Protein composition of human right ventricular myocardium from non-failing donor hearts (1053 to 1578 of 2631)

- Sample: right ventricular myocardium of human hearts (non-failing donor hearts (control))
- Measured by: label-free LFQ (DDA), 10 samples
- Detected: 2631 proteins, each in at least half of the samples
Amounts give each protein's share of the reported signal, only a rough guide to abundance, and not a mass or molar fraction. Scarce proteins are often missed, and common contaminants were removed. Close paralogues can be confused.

GART [P22102]: 64 ppm; SLC25A24 [Q6NUK1]: 64 ppm; ABCA8 [O94911]: 63 ppm; DNAJC11 [Q9NVH1]: 63 ppm; H3-3A/H3-4 [P84243]: 63 ppm; HARS1 [P12081]: 63 ppm; TXNDC17 [Q9BRA2]: 63 ppm; PRUNE1 [Q86TP1]: 63 ppm; PRDX4 [Q13162]: 63 ppm; LNPEP [Q9UIQ6]: 63 ppm; CIRBP [Q14011]: 63 ppm; NFU1 [Q9UMS0]: 62 ppm; MAT2B [Q9NZL9]: 62 ppm; FKBP2 [P26885]: 62 ppm; SARS2 [Q9NP81]: 62 ppm; MTARC2 [Q969Z3]: 62 ppm; NUCB1 [Q02818]: 62 ppm; C6 [P13671]: 62 ppm; NACA [E9PAV3]: 62 ppm; TSFM [P43897]: 61 ppm; LCP1 [P13796]: 61 ppm; MAP3K20 [Q9NYL2]: 61 ppm; ALDH1B1 [P30837]: 61 ppm; PABPC4 [Q13310]: 61 ppm; SCRN2 [Q96FV2]: 61 ppm; ASS1 [P00966]: 61 ppm; RBBP7 [Q16576]: 61 ppm.
KGD4 [P82909]: 61 ppm; TOMM22 [Q9NS69]: 61 ppm; COL18A1 [P39060]: 61 ppm; COPS6 [Q7L5N1]: 60 ppm; CSE1L [P55060]: 60 ppm; DYNC1LI1 [Q9Y6G9]: 60 ppm; VAMP2 [P63027]: 60 ppm; UBE2D3/UBE2D2 [P61077]: 60 ppm; HSD17B12 [Q53GQ0]: 60 ppm; PANK4 [Q9NVE7]: 60 ppm; PRKAA2 [P54646]: 60 ppm; NPLOC4 [Q8TAT6]: 60 ppm; VAPA [Q9P0L0]: 59 ppm; PRKG1 [Q13976]: 59 ppm; MLEC [Q14165]: 59 ppm; TMEM43 [Q9BTV4]: 59 ppm; F2 [P00734]: 59 ppm; PDIA4 [P13667]: 59 ppm; MAPRE2 [Q15555]: 59 ppm; SLC16A1 [P53985]: 59 ppm; GNAS [Q5JWF2]: 59 ppm; IGLV1-47 [P01700]: 58 ppm; KARS1 [Q15046]: 58 ppm; PLCL1 [Q15111]: 58 ppm; USO1 [O60763]: 58 ppm; DES [P17661]: 58 ppm; MYOZ2 [Q9NPC6]: 58 ppm.
ACOX1 [Q15067]: 58 ppm; BLVRA [P53004]: 58 ppm; PTBP1 [P26599]: 58 ppm; PUDP [Q08623]: 58 ppm; GNPDA1 [P46926]: 58 ppm; ACAD8 [Q9UKU7]: 58 ppm; DARS2 [Q6PI48]: 58 ppm; THBS1 [P07996]: 57 ppm; RTCA [O00442]: 57 ppm; GPAT3 [Q53EU6]: 57 ppm; ABCE1 [P61221]: 57 ppm; FLOT2 [Q14254]: 57 ppm; KTN1 [Q86UP2]: 57 ppm; MCCC1 [Q96RQ3]: 57 ppm; RTRAF [Q9Y224]: 57 ppm; SLC27A6 [Q9Y2P4]: 57 ppm; PDCD5 [O14737]: 57 ppm; NT5DC1 [Q5TFE4]: 57 ppm; ATAD1 [Q8NBU5]: 57 ppm; NAXD [Q8IW45]: 57 ppm; EIF4B [P23588]: 56 ppm; S100B [P04271]: 56 ppm; MCEE [Q96PE7]: 56 ppm; TOM1 [O60784]: 56 ppm; HLA-DRA [P01903]: 56 ppm; NAPRT [Q6XQN6]: 56 ppm; PDE3A [Q14432]: 56 ppm.
IDE [P14735]: 56 ppm; HNRNPH1 [P31943]: 56 ppm; HEBP1 [Q9NRV9]: 55 ppm; HEXB [P07686]: 55 ppm; TBRG4 [Q969Z0]: 55 ppm; MAP2K2 [P36507]: 55 ppm; LRRC47 [Q8N1G4]: 55 ppm; NSFL1C [Q9UNZ2]: 55 ppm; SFXN1 [Q9H9B4]: 55 ppm; AP3B1 [O00203]: 55 ppm; HMOX2 [P30519]: 55 ppm; SSB [P05455]: 55 ppm; PLS3 [P13797]: 55 ppm; EPHX2 [P34913]: 55 ppm; DNM2 [P50570]: 55 ppm; MSRA [Q9UJ68]: 55 ppm; IRGQ [Q8WZA9]: 55 ppm; LAMTOR3 [Q9UHA4]: 54 ppm; SULT1A4/SULT1A3 [P0DMN0]: 54 ppm; SLC30A9 [Q6PML9]: 54 ppm; ITGB1BP2 [Q9UKP3]: 54 ppm; NDUFAF5 [Q5TEU4]: 54 ppm; BCAP31 [P51572]: 54 ppm; TNPO1 [Q92973]: 54 ppm; MTX1 [Q13505]: 54 ppm; F9 [P00740]: 54 ppm; ACSL3 [O95573]: 53 ppm.
MRPS27 [Q92552]: 53 ppm; GPNMB [Q14956]: 53 ppm; MAPK1 [P28482]: 53 ppm; HNRNPA3 [P51991]: 53 ppm; TP53I3 [Q53FA7]: 53 ppm; ISYNA1 [Q9NPH2]: 53 ppm; GSTZ1 [O43708]: 53 ppm; COPS7A [Q9UBW8]: 53 ppm; OXSM [Q9NWU1]: 53 ppm; ATP6V1E1 [P36543]: 53 ppm; EIF5 [P55010]: 53 ppm; RAB18 [Q9NP72]: 52 ppm; CYRIB [Q9NUQ9]: 52 ppm; PDPR [Q8NCN5]: 52 ppm; ADPRS [Q9NX46]: 52 ppm; PON2 [Q15165]: 52 ppm; UBA3 [Q8TBC4]: 52 ppm; ACYP2 [P14621]: 52 ppm; HARS2 [P49590]: 52 ppm; TMEM14C [Q9P0S9]: 51 ppm; AKAP12 [Q02952]: 51 ppm; CTSZ [Q9UBR2]: 51 ppm; SEC22B [O75396]: 51 ppm; NAGK [Q9UJ70]: 51 ppm; TOLLIP [Q9H0E2]: 51 ppm; ANXA4 [P09525]: 51 ppm; EIF1B [O60739]: 51 ppm.
D2HGDH [Q8N465]: 51 ppm; STBD1 [O95210]: 51 ppm; ACOT11 [Q8WXI4]: 50 ppm; SLC4A1 [P02730]: 50 ppm; KPNA3 [O00505]: 50 ppm; UBE2M [P61081]: 50 ppm; ABHD14B [Q96IU4]: 50 ppm; HRAS/NRAS [P01112]: 50 ppm; PTGIS [Q16647]: 50 ppm; PSMD9 [O00233]: 50 ppm; COPG1 [Q9Y678]: 50 ppm; NDUFAF2 [Q8N183]: 50 ppm; LRP1 [Q07954]: 50 ppm; FECH [P22830]: 50 ppm; BLMH [Q13867]: 50 ppm; ARCN1 [P48444]: 49 ppm; PURA [Q00577]: 49 ppm; MTIF2 [P46199]: 49 ppm; PTPN11 [Q06124]: 49 ppm; GMPS [P49915]: 49 ppm; NDRG1 [Q92597]: 49 ppm; DYNLT1 [P63172]: 49 ppm; NIT1 [Q86X76]: 49 ppm; IGHA2 [P0DOX2]: 49 ppm; CD81 [P60033]: 49 ppm; MRPS35 [P82673]: 49 ppm; INPP4B [O15327]: 49 ppm.
SGTA [O43765]: 49 ppm; QARS1 [P47897]: 49 ppm; RTN2 [O75298]: 49 ppm; FDPS [P14324]: 48 ppm; AIMP2 [Q13155]: 48 ppm; NME1 [P15531]: 48 ppm; DYNC1LI2 [O43237]: 48 ppm; CAPZB [P47756]: 48 ppm; DTNA [Q9Y4J8]: 48 ppm; RAB5B [P61020]: 48 ppm; PNPO [Q9NVS9]: 47 ppm; NSF [P46459]: 47 ppm; BPHL [Q86WA6]: 47 ppm; TMT1A [Q9H8H3]: 47 ppm; DYNC1I2 [Q13409]: 47 ppm; PREPL [Q4J6C6]: 47 ppm; ARPC3 [O15145]: 47 ppm; TFAM [Q00059]: 47 ppm; COPB1 [P53618]: 47 ppm; PCYT2 [Q99447]: 47 ppm; SERPINB1 [P30740]: 47 ppm; CFI [P05156]: 47 ppm; RBP4 [P02753]: 47 ppm; TLN2 [Q9Y4G6]: 47 ppm; CUL4A [Q13619]: 47 ppm; SRI [P30626]: 47 ppm; BPNT1 [O95861]: 46 ppm.
TMLHE [Q9NVH6]: 46 ppm; EIF4G1 [Q04637]: 46 ppm; SMYD2 [Q9NRG4]: 46 ppm; GARS1 [P41250]: 46 ppm; DMAC2L [Q99766]: 46 ppm; RPSA/RPSA2 [P08865]: 46 ppm; PPP2R5A [Q15172]: 46 ppm; UCHL3 [P15374]: 46 ppm; TMEM11 [P17152]: 46 ppm; ATL3 [Q6DD88]: 46 ppm; ETHE1 [O95571]: 46 ppm; DYNLT3 [P51808]: 46 ppm; PGLS [O95336]: 45 ppm; IGHV3-74/IGHV3-53/IGHV3-66 [A0A0B4J1X5]: 45 ppm; OSTF1 [Q92882]: 45 ppm; C4A [P0C0L4]: 45 ppm; C5 [P01031]: 45 ppm; COL6A2 [P12110]: 45 ppm; PRKAB2 [O43741]: 45 ppm; CBR4 [Q8N4T8]: 45 ppm; LRRC40 [Q9H9A6]: 45 ppm; MAP2K1 [Q02750]: 45 ppm; NDUFB1 [O75438]: 45 ppm; APOH [P02749]: 45 ppm; PPIL3 [Q9H2H8]: 45 ppm; CTTN [Q14247]: 45 ppm; NT5C [Q8TCD5]: 45 ppm.
COL15A1 [P39059]: 45 ppm; TSN [Q15631]: 45 ppm; RALA [P11233]: 45 ppm; NIF3L1 [Q9GZT8]: 45 ppm; AFM [P43652]: 44 ppm; CFH [P08603]: 44 ppm; SYNCRIP [O60506]: 44 ppm; IGLV3-21 [P80748]: 44 ppm; GJA1 [P17302]: 44 ppm; KCTD12 [Q96CX2]: 44 ppm; HDHD3 [Q9BSH5]: 44 ppm; ATP6V1B2 [P21281]: 44 ppm; PPM1F [P49593]: 44 ppm; STX7 [O15400]: 44 ppm; HTRA2 [O43464]: 44 ppm; SEPTIN11 [Q9NVA2]: 44 ppm; COL1A1 [P02452]: 44 ppm; SUPV3L1 [Q8IYB8]: 44 ppm; HPRT1 [P00492]: 44 ppm; SNX3 [O60493]: 44 ppm; PA2G4 [Q9UQ80]: 43 ppm; ANP32E [Q9BTT0]: 43 ppm; SEPTIN9 [Q9UHD8]: 43 ppm; EIF2S3/EIF2S3B [P41091]: 43 ppm; TXLNB [Q8N3L3]: 43 ppm; APOC3 [P02656]: 43 ppm; DARS1 [P14868]: 43 ppm.
LYRM7 [Q5U5X0]: 43 ppm; MMAB [Q96EY8]: 43 ppm; KLC1 [Q07866]: 43 ppm; EHD3 [Q9NZN3]: 43 ppm; ATP2B4 [P23634]: 43 ppm; PLTP [P55058]: 43 ppm; DHTKD1 [Q96HY7]: 43 ppm; PLIN1 [O60240]: 43 ppm; MXRA7 [P84157]: 43 ppm; CAND2 [O75155]: 43 ppm; PFN2 [P35080]: 42 ppm; PFAS [O15067]: 42 ppm; AMBP [P02760]: 42 ppm; PRKAR2B [P31323]: 42 ppm; ADD1 [P35611]: 42 ppm; PNP [P00491]: 42 ppm; PMVK [Q15126]: 42 ppm; SEC23A [Q15436]: 42 ppm; ECSIT [Q9BQ95]: 42 ppm; DAP3 [P51398]: 42 ppm; DHRS4 [Q9BTZ2]: 42 ppm; IGHM [P01871]: 42 ppm; METAP1 [P53582]: 42 ppm; AP2A2 [O94973]: 42 ppm; TFRC [P02786]: 42 ppm; FNTA [P49354]: 42 ppm; SLC25A1 [P53007]: 41 ppm.
CRKL [P46109]: 41 ppm; RO60 [P10155]: 41 ppm; MAIP1 [Q8WWC4]: 41 ppm; CBR3 [O75828]: 41 ppm; COTL1 [Q14019]: 41 ppm; UCHL1 [P09936]: 41 ppm; PDCD6 [O75340]: 41 ppm; NUDT4/NUDT4B/NUDT11/… [Q9NZJ9]: 41 ppm; AMT [P48728]: 41 ppm; MAPK3 [P27361]: 41 ppm; GIMAP1 [Q8WWP7]: 41 ppm; PALMD [Q9NP74]: 41 ppm; C8G [P07360]: 41 ppm; PRMT5 [O14744]: 41 ppm; GMFB [P60983]: 41 ppm; COX7A2L [O14548]: 41 ppm; VIM [P08670]: 41 ppm; HMGB2 [P26583]: 41 ppm; TARS1 [P26639]: 41 ppm; SEPTIN10 [Q9P0V9]: 41 ppm; TOMM40 [O96008]: 41 ppm; CLUH [O75153]: 41 ppm; UFM1 [P61960]: 41 ppm; SLC25A46 [Q96AG3]: 41 ppm; APOA2 [P02652]: 41 ppm; DDRGK1 [Q96HY6]: 41 ppm; CD14 [P08571]: 41 ppm.
TBCE [Q15813]: 41 ppm; MRPL4 [Q9BYD3]: 40 ppm; FHIT [P49789]: 40 ppm; TGFBI [Q15582]: 40 ppm; GSS [P48637]: 40 ppm; PSMD4 [P55036]: 40 ppm; PRCP [P42785]: 40 ppm; ROMO1 [P60602]: 40 ppm; ME1 [P48163]: 40 ppm; JMJD7 [P0C870]: 40 ppm; AIMP1 [Q12904]: 40 ppm; SMS [P52788]: 40 ppm; EML2 [O95834]: 40 ppm; SRPRB [Q9Y5M8]: 40 ppm; CNP [P09543]: 40 ppm; CUL2 [Q13617]: 40 ppm; TKFC [Q3LXA3]: 39 ppm; GRSF1 [Q12849]: 39 ppm; GPX3 [P22352]: 39 ppm; GSTM1 [P09488]: 39 ppm; CSNK2A1/CSNK2A3 [P68400]: 39 ppm; GRPEL1 [Q9HAV7]: 39 ppm; CNN1 [P51911]: 39 ppm; NARS1 [O43776]: 39 ppm; MRPL1 [Q9BYD6]: 39 ppm; MTCH1 [Q9NZJ7]: 39 ppm; PIN1 [Q13526]: 39 ppm.
LAMP2 [P13473]: 39 ppm; MAPRE1 [Q15691]: 39 ppm; PRKDC [P78527]: 39 ppm; KATNAL2 [Q8IYT4]: 39 ppm; COPG2 [Q9UBF2]: 39 ppm; DPP3 [Q9NY33]: 39 ppm; ACTR2 [P61160]: 38 ppm; NUDT2 [P50583]: 38 ppm; SPATA20 [Q8TB22]: 38 ppm; STRAP [Q9Y3F4]: 38 ppm; CMYA5 [Q8N3K9]: 38 ppm; RALB [P11234]: 38 ppm; PITPNB [P48739]: 38 ppm; RAB5C [P51148]: 38 ppm; MAT2A [P31153]: 38 ppm; IGHV3-15 [A0A0B4J1V0]: 38 ppm; PDE1C [Q14123]: 38 ppm; FLNB [O75369]: 38 ppm; SLIRP [Q9GZT3]: 38 ppm; SYNJ2BP [P57105]: 38 ppm; COPS8 [Q99627]: 38 ppm; LACTB2 [Q53H82]: 38 ppm; COBL [O75128]: 38 ppm; PAK2 [Q13177]: 38 ppm; RABGGTA [Q92696]: 37 ppm; DGUOK [Q16854]: 37 ppm; WASHC2A/WASHC2C [Q641Q2]: 37 ppm.
RAP1B/RAP1BL [P61224]: 37 ppm; PPT1 [P50897]: 37 ppm; CDK18 [Q07002]: 37 ppm; ERGIC1 [Q969X5]: 37 ppm; GRIA2 [P42262]: 37 ppm; OXSR1 [O95747]: 37 ppm; GPS1 [Q13098]: 37 ppm; ARPC5L [Q9BPX5]: 37 ppm; SCRN3 [Q0VDG4]: 37 ppm; RPLP1 [P05386]: 37 ppm; APOE [P02649]: 37 ppm; ZYX [Q15942]: 37 ppm; AAMDC [Q9H7C9]: 37 ppm; TPP2 [P29144]: 37 ppm; UFL1 [O94874]: 36 ppm; PSMD8 [P48556]: 36 ppm; RAB1A [P62820]: 36 ppm; TIMM21 [Q9BVV7]: 36 ppm; FITM2 [Q8N6M3]: 36 ppm; CORO1C [Q9ULV4]: 36 ppm; B3GLCT [Q6Y288]: 36 ppm; PFDN4 [Q9NQP4]: 36 ppm; MYOM3 [Q5VTT5]: 36 ppm; GNS [P15586]: 36 ppm; MIPEP [Q99797]: 36 ppm; COPB2 [P35606]: 36 ppm; DSP [P15924]: 36 ppm.
NUDT9 [Q9BW91]: 36 ppm; OMA1 [Q96E52]: 36 ppm; FDXR [P22570]: 36 ppm; DDX3X [O00571]: 36 ppm; COQ10B [Q9H8M1]: 36 ppm; TBCA [O75347]: 36 ppm; SUGT1 [Q9Y2Z0]: 36 ppm; GUK1 [Q16774]: 36 ppm; RPA2 [P15927]: 36 ppm; MARS1 [P56192]: 36 ppm; CNBP [P62633]: 35 ppm; H2BC13/H2BC14/H2BC15/… [Q99880]: 35 ppm; MARS2 [Q96GW9]: 35 ppm; ADK [P55263]: 35 ppm; MRPL44 [Q9H9J2]: 35 ppm; IARS1 [P41252]: 35 ppm; PFDN5 [Q99471]: 35 ppm; ITGA6 [P23229]: 35 ppm; CSDC2 [Q9Y534]: 35 ppm; PLIN5 [Q00G26]: 35 ppm; MRPS31 [Q92665]: 35 ppm; PACSIN3 [Q9UKS6]: 35 ppm; PACSIN2 [Q9UNF0]: 35 ppm; VARS1 [P26640]: 35 ppm; NSDHL [Q15738]: 35 ppm; COPZ1 [P61923]: 35 ppm; FAM114A2 [Q9NRY5]: 35 ppm.
PTGR3 [Q8N4Q0]: 35 ppm; PALM2AKAP2 [Q9Y2D5]: 35 ppm; ANK2 [Q01484]: 35 ppm; DDAH1 [O94760]: 35 ppm; C8B [P07358]: 34 ppm; PPIL1 [Q9Y3C6]: 34 ppm; SUB1 [P53999]: 34 ppm; CAB39 [Q9Y376]: 34 ppm; UBA5 [Q9GZZ9]: 34 ppm; GNAO1 [P09471]: 34 ppm; ACSS2 [Q9NR19]: 34 ppm; IGKV1-6 [A0A0C4DH72]: 34 ppm; SNCA [P37840]: 34 ppm; PARP1 [P09874]: 34 ppm; BAG3 [O95817]: 34 ppm; NEDD8 [Q15843]: 34 ppm; WFS1 [O76024]: 34 ppm; OBSCN [Q5VST9]: 34 ppm; RPLP2 [P05387]: 34 ppm; ARPC1B [O15143]: 34 ppm; MOGS [Q13724]: 34 ppm; PPM1A [P35813]: 34 ppm; PITPNA [Q00169]: 34 ppm; WDR77 [Q9BQA1]: 33 ppm; MRPL37 [Q9BZE1]: 33 ppm; SH3GLB1 [Q9Y371]: 33 ppm; MRPL28 [Q13084]: 33 ppm.
OSBPL1A [Q9BXW6]: 33 ppm; NPEPL1 [Q8NDH3]: 33 ppm; PPP1CC [P36873]: 33 ppm; TIPRL [O75663]: 33 ppm; MRPL12 [P52815]: 33 ppm; EIF3C/EIF3CL [Q99613]: 33 ppm; SERPINA6 [P08185]: 33 ppm; CPNE1 [Q99829]: 32 ppm; DENR [O43583]: 32 ppm; BOLA2 [Q9H3K6]: 32 ppm; TPPP [O94811]: 32 ppm; SCAMP3 [O14828]: 32 ppm; ZMPSTE24 [O75844]: 32 ppm; ALDH1L1 [O75891]: 32 ppm; MVP [Q14764]: 32 ppm; PPP3R1 [P63098]: 32 ppm; MCTS1/MCTS2 [Q9ULC4]: 32 ppm; NT5C3A [Q9H0P0]: 32 ppm; RHOC [P08134]: 32 ppm; ATP6V1H [Q9UI12]: 32 ppm; PXN [P49023]: 32 ppm; MYDGF [Q969H8]: 32 ppm; COX6A1 [P12074]: 32 ppm; ATG3 [Q9NT62]: 32 ppm; EMC1 [Q8N766]: 32 ppm; MSRB2 [Q9Y3D2]: 31 ppm; PSMF1 [Q92530]: 31 ppm.
GALT [P07902]: 31 ppm; PKP2 [Q99959]: 31 ppm; HLA-B [P01889]: 31 ppm; VPS26A [O75436]: 31 ppm; LSM3 [P62310]: 31 ppm; NUDT16 [Q96DE0]: 31 ppm; HSPH1 [Q92598]: 31 ppm; PRKACB [P22694]: 31 ppm; RRAS2 [P62070]: 31 ppm; TBC1D4 [O60343]: 31 ppm; ECPAS [Q5VYK3]: 31 ppm; PLGRKT [Q9HBL7]: 31 ppm; ATAD3A [Q9NVI7]: 31 ppm; NPM1 [P06748]: 31 ppm; DDX19A/DDX19B [Q9NUU7]: 31 ppm; ASPH [Q12797]: 31 ppm; TTC1 [Q99614]: 31 ppm; UFD1 [Q92890]: 31 ppm; RARS1 [P54136]: 31 ppm; SQOR [Q9Y6N5]: 31 ppm; VTA1 [Q9NP79]: 31 ppm; EEA1 [Q15075]: 31 ppm; CORO1A [P31146]: 31 ppm; YBX3 [P16989]: 31 ppm; ARF5 [P84085]: 31 ppm; NADK2 [Q4G0N4]: 31 ppm; CPT1A [P50416]: 30 ppm.
CTBP1 [Q13363]: 30 ppm; COL28A1 [Q2UY09]: 30 ppm; EIF5B [O60841]: 30 ppm; STK38L [Q9Y2H1]: 30 ppm; GM2A [P17900]: 30 ppm; PLPBP [O94903]: 30 ppm; CPQ [Q9Y646]: 30 ppm; GSPT1 [P15170]: 30 ppm; TMED9 [Q9BVK6]: 30 ppm; NDUFV3 [P56181]: 30 ppm; ATE1 [O95260]: 30 ppm; NARS2 [Q96I59]: 30 ppm; RTN3 [O95197]: 30 ppm; PPP1CA [P62136]: 30 ppm; PECAM1 [P16284]: 30 ppm; MAP1B [P46821]: 30 ppm; MRPL45 [Q9BRJ2]: 30 ppm; AKR1C3 [P42330]: 30 ppm; PDP1 [Q9P0J1]: 30 ppm; TMPO [P42167]: 30 ppm; USP15 [Q9Y4E8]: 30 ppm; CRK [P46108]: 30 ppm; SH3BGRL [O75368]: 30 ppm; HCCS [P53701]: 29 ppm; POFUT1 [Q9H488]: 29 ppm; LARS1 [Q9P2J5]: 29 ppm; COL4A2 [P08572]: 29 ppm.
SLK [Q9H2G2]: 29 ppm; CHP1 [Q99653]: 29 ppm; ABCF1 [Q8NE71]: 29 ppm; VPS13C [Q709C8]: 29 ppm; SFXN3 [Q9BWM7]: 29 ppm; STX4 [Q12846]: 29 ppm; MFGE8 [Q08431]: 29 ppm; BROX [Q5VW32]: 29 ppm; RFTN1 [Q14699]: 29 ppm; SNCG [O76070]: 29 ppm; RPA1 [P27694]: 29 ppm; MYL9 [P24844]: 29 ppm; ARL1 [P40616]: 29 ppm.